## Salmo salar Proteasome subunit alpha type (PSA1)

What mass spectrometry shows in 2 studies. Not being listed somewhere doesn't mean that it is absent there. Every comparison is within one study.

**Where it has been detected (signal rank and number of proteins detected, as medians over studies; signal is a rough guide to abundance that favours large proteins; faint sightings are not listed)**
- pituitary gland: no. 300 of 9400 (1 study)
- medulla oblongata: no. 530 of 9100 (1 study)
- telencephalon: no. 560 of 9700 (1 study)
- optic tectum: no. 670 of 9400 (1 study)
- cerebellum: no. 690 of 9300 (1 study)
- skin mucus: no. 310 of 860 (1 study)